== Pseudomonas putida PP_4231 (Putative Xanthine dehydrogenase accessory factor) [Q88F67] ==

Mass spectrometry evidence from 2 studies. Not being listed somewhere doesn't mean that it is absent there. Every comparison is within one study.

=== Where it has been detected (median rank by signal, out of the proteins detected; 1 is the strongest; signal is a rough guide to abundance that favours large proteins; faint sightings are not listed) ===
* cultured cells  no. 1700 of 2600 (1 study)

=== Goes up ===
* 0.2 mM NaF vs no NaF in crcB deletion [Pseudomonas putida KT2440 cells in early exponential growth]: 1.6x (n=3)

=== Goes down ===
* p-coumarate added to D-alanine and L-malate vs D-alanine and L-malate alone [engineered Pseudomonas putida KT2440 strain grown in M9 minimal medium]: quantified only in alanine + malate (n=3)